## Saccharomyces cerevisiae FK506-binding protein 4 (FPR4) [Q06205]

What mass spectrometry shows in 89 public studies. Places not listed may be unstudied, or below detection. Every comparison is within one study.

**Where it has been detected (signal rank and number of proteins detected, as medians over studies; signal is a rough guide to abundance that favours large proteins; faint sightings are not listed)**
- cultured cells [rank 750 of 3200 (77 studies, middle half 600 to 1000)]
- colonies [rank 1200 of 2500 (1 study)]

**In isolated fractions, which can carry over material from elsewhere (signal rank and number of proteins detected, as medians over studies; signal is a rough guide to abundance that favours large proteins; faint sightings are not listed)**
- cultured cells, 78,000 g pellet [rank 220 of 2800 (1 study)]
- cultured cells, pellet fraction (high molecular weight complexes) [rank 150 of 830 (1 study)]
- cultured cells, 24,000 g pellet [rank 320 of 3400 (1 study)]
- cultured cells, nucleus [rank 340 of 3400 (2 studies, 260 to 410)]
- cultured cells, cytosol [rank 360 of 2600 (1 study)]
- cultured cells, 12,000 g pellet [rank 440 of 3600 (1 study)]
- cultured cells, 1,000 g pellet [rank 520 of 3900 (1 study)]
- cultured cells, 6,000 g pellet [rank 600 of 4000 (1 study)]
- cultured cells, ribosomes [rank 450 of 1900 (1 study)]
- cultured cells, soluble fraction [rank 560 of 2700 (1 study)]
- cultured cells, ER membranes, Rtn1 immunoisolation [rank 470 of 1600 (1 study)]
- cultured cells, chromatin [rank 770 of 4300 (2 studies, 410 to 1100)]
- cultured cells, 3,000 g pellet [rank 750 of 3900 (1 study)]
- cultured cells, insoluble fraction [rank 850 of 3200 (2 studies, 800 to 900)]
- cultured cells, crude membranes [rank 940 of 3500 (1 study)]

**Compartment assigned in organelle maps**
- nucleus [yeast cells]

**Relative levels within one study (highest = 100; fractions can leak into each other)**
- fractions of cultured cells: ER membranes, Rtn1 immunoisolation 100, crude membranes 33, whole 28, carbonate-washed membranes 17
- fractions of cultured cells: 78,000 g pellet 100, 24,000 g pellet 66, cytosol 64, 1,000 g pellet 55, down to 3,000 g pellet 39

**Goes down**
- tunicamycin (4 h) vs untreated, in wild-type Saccharomyces cerevisiae cells grown in SCD medium: 1.9x (n=4)
- tunicamycin (4 h) vs untreated, in rpn4 deletion cells, in wild-type Saccharomyces cerevisiae cells grown in SCD medium: 1.5x (n=4)
- 46 °C for 30 min vs 25 °C, in soluble fraction of Saccharomyces cerevisiae cultures: 3.2x (n=3)
- ups1Δ vs wild type, in Saccharomyces cerevisiae cells grown in synthetic complete glucose medium: 1.8x (n=4)
- desiccated and rehydrated soluble fraction vs total lysate, in clarified lysate of Saccharomyces cerevisiae BY4742 cells from log-phase culture: 2.6x (n=3)
- 2 ug/ml tunicamycin (3 h) vs untreated, in whole-cell homogenate of Saccharomyces cerevisiae (strain SSY122) cells grown in SCD medium: 1.6x (n=3)
- ethanol vs glucose as carbon source, wild type, in Saccharomyces cerevisiae cells: 2.6x (n=4)
- oleate vs glucose as carbon source, in whole cells of Saccharomyces cerevisiae strain BY4741: 1.5x (n=4)

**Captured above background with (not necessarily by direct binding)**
- GFP-Sgt1 pull-down vs GFP alone, at 30 °C, in anti-GFP pull-downs from Saccharomyces cerevisiae cells expressing GFP or GFP-Sgt1: 2.8x (n=4)
- GFP-Sgt1 pull-down vs GFP alone, after heat shock at 42 °C for 30 min, in anti-GFP pull-downs from Saccharomyces cerevisiae cells expressing GFP or GFP-Sgt1: 2.1x (n=4)
- eGFP-Atg8 pull-down vs untagged control, in anti-GFP pull-downs from rapamycin-treated Saccharomyces cerevisiae cells: 2.5x (n=4)
- Dhh1-TAP pull-down vs total extract, in TAP-tag purifications from Saccharomyces cerevisiae cells vs total protein extract of Saccharomyces cerevisiae cells: quantified only in Dhh1 pull-down (n=3)
- Lsm7-TAP pull-down vs total extract, in TAP-tag purifications from Saccharomyces cerevisiae cells vs total protein extract of Saccharomyces cerevisiae cells: quantified only in Lsm7 pull-down (n=3)

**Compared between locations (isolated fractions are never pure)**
- pellet vs supernatant fraction, unstressed, in high-speed sedimentation fractions of cross-linked lysate of Saccharomyces cerevisiae cells expressing Myc-tagged Tpk3: 9.1x higher (n=3)

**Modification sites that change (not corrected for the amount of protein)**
- S80 phosphorylation (Q06205): starvation vs exponential growth, in Saccharomyces cerevisiae BY4741 cells: 2x lower (n=2)
- S82 phosphorylation (Q06205): starvation vs exponential growth, in Saccharomyces cerevisiae BY4741 cells: 1.9x higher (n=2)